CFAP44 Cilia- and flagella-associated protein 44 in Homo sapiens

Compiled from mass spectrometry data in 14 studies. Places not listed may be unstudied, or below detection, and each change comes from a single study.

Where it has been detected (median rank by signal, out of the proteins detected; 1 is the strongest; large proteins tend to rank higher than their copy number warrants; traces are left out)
CD8+ T cell clones | #70 of 2800 (1 study)
sperm | #1300 of 4000 (7 studies, 450 to 2200)
hCMEC/D3 cells | #1500 of 3200 (1 study)
CD34+ bone marrow cells | #2300 of 4100 (1 study)
heart left ventricle | #2700 of 5500 (1 study)
nasal epithelium ALI culture | #2800 of 4300 (1 study)
nasal epithelium ALI culture (Homo sapiens with Severe acute respiratory syndrome coronavirus 2) | #2800 of 4300 (1 study)
SKOV3-IP1 cells | #4300 of 6300 (1 study)

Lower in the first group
human SKOV3-IP1 ovarian cancer cells; 500 nM decitabine vs untreated: 2.1-fold (n=3)

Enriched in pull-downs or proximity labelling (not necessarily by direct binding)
His6-tagged bait pull-downs on m-IMAC columns from human MCF-7 cell lysate; His6-Max pull-down vs His6-GFP control pull-down: 3.6-fold (n=3, technical repeats)